# Protein content of healthy human skin biopsies (rows 1–259 of 778)

Punch biopsies of skin from healthy adult volunteers were analysed by label-free LC-MS/MS. A full-thickness punch biopsy contains epidermis, dermis and the blood within its vessels, so proteins from all three are captured.

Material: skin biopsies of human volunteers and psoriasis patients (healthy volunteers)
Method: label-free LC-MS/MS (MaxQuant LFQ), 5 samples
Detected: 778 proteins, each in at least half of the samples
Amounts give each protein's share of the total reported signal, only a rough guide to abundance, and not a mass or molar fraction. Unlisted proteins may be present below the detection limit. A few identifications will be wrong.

| Rank | Symbol | Protein name | Abundance (%) | Detected in |
| --- | --- | --- | --- | --- |
| 1 | HBB | Hemoglobin subunit beta | 8.2 | 5/5 |
| 2 | HBA1 | Hemoglobin subunit alpha | 6.7 | 5/5 |
| 3 | ALB | Albumin | 6.3 | 5/5 |
| 4 | KRT10 | Keratin, type I cytoskeletal 10 | 5 | 5/5 |
| 5 | KRT1 | Keratin 1 | 4.7 | 5/5 |
| 6 | COL6A3 | Collagen alpha-3(VI) chain | 4.4 | 5/5 |
| 7 | KRT5 | Keratin, type II cytoskeletal 5 | 3.8 | 5/5 |
| 8 | DCN | Decorin | 3.3 | 5/5 |
| 9 | KRT14 | Keratin, type I cytoskeletal 14 | 2.9 | 5/5 |
| 10 | VIM | Vimentin | 2.7 | 5/5 |
| 11 | LUM | Lumican | 2.1 | 5/5 |
| 12 | ACTB | Actin, cytoplasmic 1 | 2 | 5/5 |
| 13 | APOA1 | Apolipoprotein A-I | 1.5 | 5/5 |
| 14 | FLG | Filaggrin | 1.5 | 5/5 |
| 15 | COL1A1 | Collagen alpha-1(I) chain | 1.5 | 5/5 |
| 16 | COL6A1 | Collagen alpha-1(VI) chain | 1.4 | 5/5 |
| 17 | COL1A2 | Collagen alpha-2(I) chain | 1.3 | 5/5 |
| 18 | DSP | Desmoplakin | 1.3 | 5/5 |
| 19 | AHNAK | Neuroblast differentiation-associated protein AHNAK | 1.2 | 5/5 |
| 20 | LMNA | Prelamin-A/C | 1.2 | 5/5 |
| 21 | H4C1 | Histone H4 | 1.1 | 5/5 |
| 22 | ANXA2/ANXA2P2 | Annexin A2 | 1.1 | 5/5 |
| 23 | H2BC21/H2BC3/H2BC17/… | Histone H2B type 2-E | 1 | 5/5 |
| 24 | LGALS7 | Galectin-7 | 0.87 | 5/5 |
| 25 | COL6A2 | Collagen alpha-2(VI) chain | 0.74 | 5/5 |
| 26 | PRELP | Prolargin | 0.7 | 5/5 |
| 27 | KRT2 | Keratin, type II cytoskeletal 2 epidermal | 0.65 | 5/5 |
| 28 | TF | Serotransferrin | 0.63 | 5/5 |
| 29 | H3C15/H3C1/H3-4/… | Histone H3.2 | 0.56 | 5/5 |
| 30 | C3 | Complement C3 | 0.53 | 5/5 |
| 31 | H2AC6 | Histone H2A type 1-C | 0.5 | 5/5 |
| 32 | HP | Haptoglobin | 0.45 | 5/5 |
| 33 | OGN | Mimecan | 0.44 | 5/5 |
| 34 | HSPB1 | Heat shock protein beta-1 | 0.43 | 5/5 |
| 35 | FGA | Fibrinogen alpha chain | 0.38 | 5/5 |
| 36 | H1-4 | Histone H1.4 | 0.36 | 5/5 |
| 37 | ENO1 | Alpha-enolase | 0.33 | 5/5 |
| 38 | MYH9 | Myosin-9 | 0.33 | 5/5 |
| 39 | PKM | Pyruvate kinase PKM | 0.32 | 5/5 |
| 40 | SFN | 14-3-3 protein sigma | 0.32 | 5/5 |
| 41 | CA1 | Carbonic anhydrase 1 | 0.32 | 5/5 |
| 42 | FLNA | Filamin-A | 0.31 | 5/5 |
| 43 | PPIA | Peptidyl-prolyl cis-trans isomerase A | 0.3 | 5/5 |
| 44 | HBD | Hemoglobin subunit delta | 0.3 | 5/5 |
| 45 | HSPA1B/HSPA1A | Heat shock 70 kDa protein 1B | 0.29 | 5/5 |
| 46 | MYH11 | Myosin-11 | 0.28 | 5/5 |
| 47 | BGN | Biglycan | 0.27 | 5/5 |
| 48 | PLEC | Plectin | 0.26 | 5/5 |
| 49 | FGG | Fibrinogen gamma chain | 0.26 | 5/5 |
| 50 | GAPDH | Glyceraldehyde-3-phosphate dehydrogenase | 0.25 | 5/5 |
| 51 | EEF1A1/EEF1A1P5 | Elongation factor 1-alpha 1 | 0.25 | 5/5 |
| 52 | FGB | Fibrinogen beta chain | 0.24 | 5/5 |
| 53 | FLG2 | Filaggrin-2 | 0.23 | 5/5 |
| 54 | TUBB4B | Tubulin beta-4B chain | 0.22 | 5/5 |
| 55 | APOA2 | Apolipoprotein A-II | 0.22 | 5/5 |
| 56 | SBSN | Suprabasin | 0.21 | 5/5 |
| 57 | TNXB | Tenascin-X | 0.2 | 5/5 |
| 58 | PRDX1 | Peroxiredoxin-1 | 0.19 | 5/5 |
| 59 | TUBA1B | Tubulin alpha-1B chain | 0.19 | 5/5 |
| 60 | GSN | Gelsolin | 0.19 | 5/5 |
| 61 | IGL@ | IGL@ protein | 0.18 | 5/5 |
| 62 | LGALS3 | Galectin-3 | 0.18 | 5/5 |
| 63 | KRT15 | Keratin, type I cytoskeletal 15 | 0.18 | 5/5 |
| 64 | ACTN4 | Alpha-actinin-4 | 0.18 | 5/5 |
| 65 | PKP1 | Plakophilin-1 | 0.16 | 5/5 |
| 66 | ANXA1 | Annexin A1 | 0.16 | 5/5 |
| 67 | ATP5F1A | ATP synthase F(1) complex subunit alpha, mitochondrial | 0.16 | 5/5 |
| 68 | TPM1 | Tropomyosin 1 (Alpha), isoform CRA_f | 0.16 | 5/5 |
| 69 | IGHA1 | Immunoglobulin heavy constant alpha 1 | 0.16 | 5/5 |
| 70 | TTR | Transthyretin | 0.16 | 5/5 |
| 71 | A2M | Alpha-2-macroglobulin | 0.16 | 5/5 |
| 72 | APOB | Apolipoprotein B-100 | 0.15 | 5/5 |
| 73 | DSG1 | Desmoglein-1 | 0.14 | 5/5 |
| 74 | CALML5 | Calmodulin-like protein 5 | 0.14 | 5/5 |
| 75 | TPSB2/TPSAB1 | Tryptase beta-2 | 0.14 | 5/5 |
| 76 | HSPA8 | Heat shock cognate 71 kDa protein | 0.14 | 5/5 |
| 77 | ATP5F1B | ATP synthase F(1) complex subunit beta, mitochondrial | 0.14 | 5/5 |
| 78 | MSN | Moesin | 0.14 | 5/5 |
| 79 | SPTAN1 | Spectrin alpha chain, non-erythrocytic 1 | 0.14 | 5/5 |
| 80 | H2AC11/H2AC12/H2AC18/… | Histone H2A type 1 | 0.14 | 4/5 |
| 81 | HPX | Hemopexin | 0.14 | 5/5 |
| 82 | JUP | Junction plakoglobin | 0.14 | 5/5 |
| 83 | YWHAZ | 14-3-3 protein zeta/delta | 0.14 | 5/5 |
| 84 | POSTN | Periostin | 0.14 | 5/5 |
| 85 | HSP90AB1 | Heat shock protein HSP 90-beta | 0.14 | 5/5 |
| 86 | DES | Desmin | 0.13 | 5/5 |
| 87 | PRDX2 | Peroxiredoxin-2 | 0.13 | 5/5 |
| 88 | ALDOA | Fructose-bisphosphate aldolase A | 0.13 | 5/5 |
| 89 | APOA4 | Apolipoprotein A-IV | 0.13 | 5/5 |
| 90 | APCS | Serum amyloid P-component | 0.12 | 5/5 |
| 91 | ANXA5 | Annexin A5 | 0.12 | 5/5 |
| 92 | PGK1 | Phosphoglycerate kinase 1 | 0.12 | 5/5 |
| 93 | COL14A1 | Collagen alpha-1(XIV) chain | 0.12 | 5/5 |
| 94 | TPI1 | Triosephosphate isomerase | 0.12 | 5/5 |
| 95 | S100A10 | Protein S100-A10 | 0.12 | 5/5 |
| 96 | KRT6A | Keratin, type II cytoskeletal 6A | 0.12 | 5/5 |
| 97 | H2BC4 | Histone H2B type 1-C/E/F/G/I | 0.12 | 5/5 |
| 98 | S100A6 | Protein S100-A6 | 0.11 | 5/5 |
| 99 | TMSB4X | Thymosin beta-4 | 0.11 | 5/5 |
| 100 | TAGLN | Transgelin | 0.11 | 5/5 |
| 101 | ORM1 | Alpha-1-acid glycoprotein 1 | 0.11 | 5/5 |
| 102 | SERPINC1 | Antithrombin-III | 0.1 | 5/5 |
| 103 | HNRNPA2B1 | Heterogeneous nuclear ribonucleoproteins A2/B1 | 0.1 | 5/5 |
| 104 | CP | Ceruloplasmin | 0.099 | 5/5 |
| 105 | PFN1 | Profilin-1 | 0.095 | 5/5 |
| 106 | GSTP1 | Glutathione S-transferase P | 0.094 | 5/5 |
| 107 | VCL | Vinculin | 0.093 | 5/5 |
| 108 | HMGB1/HMGB1P1 | High mobility group protein B1 | 0.088 | 5/5 |
| 109 | LDHA | L-lactate dehydrogenase A chain | 0.085 | 5/5 |
| 110 | SERPINA3 | Alpha-1-antichymotrypsin | 0.084 | 5/5 |
| 111 | ITIH2 | Inter-alpha-trypsin inhibitor heavy chain H2 | 0.084 | 5/5 |
| 112 | ADH1B | All-trans-retinol dehydrogenase [NAD(+)] ADH1B | 0.082 | 5/5 |
| 113 | KRT77 | Keratin, type II cytoskeletal 1b | 0.081 | 5/5 |
| 114 | C4B | Complement C4-B | 0.081 | 5/5 |
| 115 | CAVIN1 | Caveolae-associated protein 1 | 0.079 | 5/5 |
| 116 | MYL6 | Myosin light polypeptide 6 | 0.078 | 5/5 |
| 117 | SPTBN1 | Spectrin beta chain, non-erythrocytic 1 | 0.076 | 5/5 |
| 118 | HSPA5 | Endoplasmic reticulum chaperone BiP | 0.076 | 5/5 |
| 119 | PDIA3 | Protein disulfide-isomerase A3 | 0.074 | 5/5 |
| 120 | TAGLN2 | Transgelin-2 | 0.073 | 5/5 |
| 121 | SERPINB5 | Serpin B5 | 0.073 | 5/5 |
| 122 | TPM3 | Tropomyosin alpha-3 chain | 0.073 | 5/5 |
| 123 | TLN1 | Talin-1 | 0.073 | 5/5 |
| 124 | DKFZp686C15213 | Uncharacterized protein DKFZp686C15213 | 0.072 | 5/5 |
| 125 | S100A4 | Protein S100-A4 | 0.071 | 5/5 |
| 126 | EPPK1 | Epiplakin | 0.07 | 5/5 |
| 127 | CPA3 | Mast cell carboxypeptidase A | 0.069 | 5/5 |
| 128 | TXN | Thioredoxin | 0.068 | 5/5 |
| 129 | CASP14 | Caspase-14 | 0.067 | 5/5 |
| 130 | HNRNPA1 | Heterogeneous nuclear ribonucleoprotein A1 | 0.066 | 5/5 |
| 131 | P4HB | Protein disulfide-isomerase | 0.066 | 5/5 |
| 132 | DPYSL2 | Dihydropyrimidinase-related protein 2 | 0.066 | 5/5 |
| 133 | CTSG | Cathepsin G | 0.066 | 5/5 |
| 134 | CA2 | Carbonic anhydrase 2 | 0.065 | 5/5 |
| 135 | H3-7 | Histone H3-7 | 0.062 | 5/5 |
| 136 | S100A9 | Protein S100-A9 | 0.062 | 5/5 |
| 137 | AHSG | Alpha-2-HS-glycoprotein | 0.062 | 4/5 |
| 138 | H1-5 | Histone H1.5 | 0.062 | 5/5 |
| 139 | KRT17 | Keratin, type I cytoskeletal 17 | 0.061 | 5/5 |
| 140 | F13A1 | Coagulation factor XIII A chain | 0.06 | 5/5 |
| 141 | H1-0 | Histone H1.0 | 0.06 | 5/5 |
| 142 | CFL1 | Cofilin-1 | 0.06 | 5/5 |
| 143 | GC | Vitamin D-binding protein | 0.06 | 5/5 |
| 144 | IQGAP1 | Ras GTPase-activating-like protein IQGAP1 | 0.059 | 5/5 |
| 145 | HSP90B1 | Endoplasmin | 0.058 | 5/5 |
| 146 | SOD3 | Extracellular superoxide dismutase [Cu-Zn] | 0.057 | 4/5 |
| 147 | EEF2 | Elongation factor 2 | 0.057 | 5/5 |
| 148 | HNRNPC | Heterogeneous nuclear ribonucleoproteins C1/C2 | 0.057 | 5/5 |
| 149 | CAT | Catalase | 0.056 | 5/5 |
| 150 | ASPN | Asporin | 0.056 | 5/5 |
| 151 | PGAM1/PGAM2 | Phosphoglycerate mutase 1 | 0.055 | 5/5 |
| 152 | ANXA6 | Annexin A6 | 0.055 | 5/5 |
| 153 | HSP90AA1 | Heat shock protein HSP 90-alpha | 0.053 | 5/5 |
| 154 | TKT | Transketolase | 0.053 | 5/5 |
| 155 | PEBP1 | Phosphatidylethanolamine-binding protein 1 | 0.053 | 5/5 |
| 156 | TPM2 | Tropomyosin beta chain | 0.052 | 5/5 |
| 157 | DBI | Acyl-CoA-binding protein | 0.052 | 5/5 |
| 158 | A1BG | Alpha-1B-glycoprotein | 0.051 | 5/5 |
| 159 | TGFBI | Transforming growth factor-beta-induced protein ig-h3 | 0.051 | 5/5 |
| 160 | CFB | Complement factor B | 0.051 | 5/5 |
| 161 | NCL | Nucleolin | 0.05 | 5/5 |
| 162 | CAP1 | Adenylyl cyclase-associated protein 1 | 0.05 | 5/5 |
| 163 | CSTB | Cystatin-B | 0.05 | 5/5 |
| 164 | TRIM29 | Tripartite motif-containing protein 29 | 0.049 | 5/5 |
| 165 | LGALS1 | Galectin-1 | 0.049 | 5/5 |
| 166 | ITIH4 | Inter-alpha-trypsin inhibitor heavy chain H4 | 0.049 | 5/5 |
| 167 | HNRNPA3 | Heterogeneous nuclear ribonucleoprotein A3 | 0.048 | 5/5 |
| 168 | ACTN1 | Alpha-actinin-1 | 0.047 | 5/5 |
| 169 | PPL | Periplakin | 0.046 | 5/5 |
| 170 | CBR1 | Carbonyl reductase [NADPH] 1 | 0.045 | 5/5 |
| 171 | VCP | Transitional endoplasmic reticulum ATPase | 0.045 | 5/5 |
| 172 | YWHAE | 14-3-3 protein epsilon | 0.044 | 5/5 |
| 173 | AHNAK2 | Protein AHNAK2 | 0.044 | 5/5 |
| 174 | GPI | Glucose-6-phosphate isomerase | 0.044 | 5/5 |
| 175 | CALM1/CALM2/CALM3 | Calmodulin-1 | 0.044 | 5/5 |
| 176 | B7Z539 | cDNA FLJ56954, highly similar to Inter-alpha-trypsin inhibitor heavy chain H1 | 0.043 | 5/5 |
| 177 | NPM1 | Nucleophosmin | 0.043 | 5/5 |
| 178 | HDLBP | Vigilin | 0.043 | 3/5 |
| 179 | CMA1 | Chymase | 0.043 | 5/5 |
| 180 | UBA52 | Ubiquitin-ribosomal protein eL40 fusion protein | 0.043 | 5/5 |
| 181 | APOE | Apolipoprotein E | 0.042 | 5/5 |
| 182 | TUBB | Tubulin beta chain | 0.042 | 4/5 |
| 183 | EHD2 | EH domain-containing protein 2 | 0.042 | 5/5 |
| 184 | HSPG2 | Basement membrane-specific heparan sulfate proteoglycan core protein | 0.041 | 5/5 |
| 185 | RPSA | Small ribosomal subunit protein uS2 | 0.041 | 5/5 |
| 186 | HSPD1 | 60 kDa heat shock protein, mitochondrial | 0.04 | 5/5 |
| 187 | KNG1 | Kininogen-1 | 0.04 | 5/5 |
| 188 | MDH2 | Malate dehydrogenase, mitochondrial | 0.039 | 5/5 |
| 189 | VTN | Vitronectin | 0.039 | 5/5 |
| 190 | RPS3 | Small ribosomal subunit protein uS3 | 0.039 | 5/5 |
| 191 | TALDO1 | Transaldolase | 0.038 | 5/5 |
| 192 | RPL6 | Large ribosomal subunit protein eL6 | 0.038 | 5/5 |
| 193 | RPS4X | Small ribosomal subunit protein eS4, X isoform | 0.037 | 5/5 |
| 194 | ARHGDIA | Rho GDP-dissociation inhibitor 1 | 0.037 | 5/5 |
| 195 | PPIB | Peptidyl-prolyl cis-trans isomerase B | 0.037 | 5/5 |
| 196 | TPM4 | Tropomyosin alpha-4 chain | 0.036 | 5/5 |
| 197 | GLUD1 | Glutamate dehydrogenase 1, mitochondrial | 0.036 | 5/5 |
| 198 | RPS8 | Small ribosomal subunit protein eS8 | 0.036 | 5/5 |
| 199 | BLVRB | Flavin reductase (NADPH) | 0.036 | 5/5 |
| 200 | HNRNPK | Heterogeneous nuclear ribonucleoprotein K | 0.036 | 5/5 |
| 201 | CLTC | Clathrin heavy chain 1 | 0.036 | 5/5 |
| 202 | RPL7A | Large ribosomal subunit protein eL8 | 0.035 | 5/5 |
| 203 | RPS18 | Small ribosomal subunit protein uS13 | 0.035 | 5/5 |
| 204 | NME2 | Nucleoside diphosphate kinase B | 0.035 | 5/5 |
| 205 | H2AZ2/H2AZ1 | Histone H2A.V | 0.035 | 5/5 |
| 206 | RPS3A | Small ribosomal subunit protein eS1 | 0.035 | 5/5 |
| 207 | RAN | GTP-binding nuclear protein Ran | 0.034 | 5/5 |
| 208 | TPPP3 | Tubulin polymerization-promoting protein family member 3 | 0.034 | 5/5 |
| 209 | GDI2 | Rab GDP dissociation inhibitor beta | 0.034 | 5/5 |
| 210 | SERPINF1 | Pigment epithelium-derived factor | 0.034 | 5/5 |
| 211 | CTSD | Cathepsin D | 0.034 | 5/5 |
| 212 | RPL5 | Large ribosomal subunit protein uL18 | 0.034 | 5/5 |
| 213 | EZR | Ezrin | 0.034 | 5/5 |
| 214 | RPL13 | Large ribosomal subunit protein eL13 | 0.033 | 5/5 |
| 215 | ANXA4 | Annexin A4 | 0.033 | 5/5 |
| 216 | SERPINH1 | Serpin H1 | 0.033 | 5/5 |
| 217 | CKB | Creatine kinase B-type | 0.032 | 5/5 |
| 218 | SERPING1 | Plasma protease C1 inhibitor | 0.032 | 5/5 |
| 219 | S100A11 | Protein S100-A11 | 0.032 | 5/5 |
| 220 | APOC1 | Apolipoprotein C-I | 0.032 | 5/5 |
| 221 | HNRNPU | Heterogeneous nuclear ribonucleoprotein U | 0.032 | 5/5 |
| 222 | DSC1 | Desmocollin-1 | 0.031 | 5/5 |
| 223 | Q9BUM6 | COL6A2 protein | 0.03 | 4/5 |
| 224 | HNRNPM | Heterogeneous nuclear ribonucleoprotein M | 0.03 | 5/5 |
| 225 | MIF | Macrophage migration inhibitory factor | 0.03 | 4/5 |
| 226 | VDAC2 | Non-selective voltage-gated ion channel VDAC2 | 0.03 | 5/5 |
| 227 | EVPL | Envoplakin | 0.029 | 5/5 |
| 228 | RPS9 | Small ribosomal subunit protein uS4 | 0.029 | 5/5 |
| 229 | CFD | Complement factor D | 0.029 | 5/5 |
| 230 | RPL4 | Large ribosomal subunit protein uL4 | 0.029 | 5/5 |
| 231 | IGHM | Immunoglobulin heavy constant mu | 0.029 | 4/5 |
| 232 | RPL10A | Large ribosomal subunit protein uL1 | 0.028 | 5/5 |
| 233 | FLNB | Filamin-B | 0.028 | 5/5 |
| 234 | FTH1 | Ferritin heavy chain | 0.028 | 5/5 |
| 235 | RPLP2 | Large ribosomal subunit protein P2 | 0.028 | 5/5 |
| 236 | Q9UL85 | Myosin-reactive immunoglobulin kappa chain variable region | 0.027 | 4/5 |
| 237 | CSTA | Cystatin-A | 0.027 | 4/5 |
| 238 | RPL10 | Ribosomal protein L10 isoform A | 0.027 | 5/5 |
| 239 | CLIC1 | Chloride intracellular channel protein 1 | 0.027 | 5/5 |
| 240 | H1-2 | Histone H1.2 | 0.027 | 5/5 |
| 241 | LMNB2 | Lamin-B2 | 0.027 | 5/5 |
| 242 | CALR | Calreticulin | 0.027 | 5/5 |
| 243 | RPS13 | Small ribosomal subunit protein uS15 | 0.027 | 5/5 |
| 244 | CRYAB | Alpha-crystallin B chain | 0.027 | 5/5 |
| 245 | OLFML1 | Olfactomedin-like protein 1 | 0.027 | 5/5 |
| 246 | ALDH2 | Aldehyde dehydrogenase, mitochondrial | 0.026 | 5/5 |
| 247 | CNN1 | Calponin-1 | 0.026 | 5/5 |
| 248 | YWHAB | 14-3-3 protein beta/alpha | 0.026 | 5/5 |
| 249 | CAPG | Macrophage-capping protein | 0.026 | 5/5 |
| 250 | PKP3 | Plakophilin-3 | 0.026 | 5/5 |
| 251 | B2M | Beta-2-microglobulin | 0.026 | 5/5 |
| 252 | TMSB10 | Thymosin beta-10 | 0.025 | 5/5 |
| 253 | RPS19 | Small ribosomal subunit protein eS19 | 0.025 | 5/5 |
| 254 | YWHAG | 14-3-3 protein gamma | 0.025 | 5/5 |
| 255 | VDAC1 | Non-selective voltage-gated ion channel VDAC1 | 0.025 | 5/5 |
| 256 | SLC25A5 | ADP/ATP translocase 2 | 0.025 | 5/5 |
| 257 | KRT19 | Keratin, type I cytoskeletal 19 | 0.025 | 4/5 |
| 258 | UBA1 | Ubiquitin-like modifier-activating enzyme 1 | 0.024 | 5/5 |
| 259 | RACK1 | Small ribosomal subunit protein RACK1 | 0.024 | 5/5 |

Values are each protein's share of the total protein signal in the biopsy, not absolute amounts. Epidermal keratins (KRT1, KRT10, KRT5, KRT14) and filaggrin sit alongside dermal matrix proteins such as type I and VI collagens, decorin and lumican. Hemoglobin chains, albumin, apolipoprotein A-I and fibrinogen rank high because the tissue holds blood and interstitial fluid.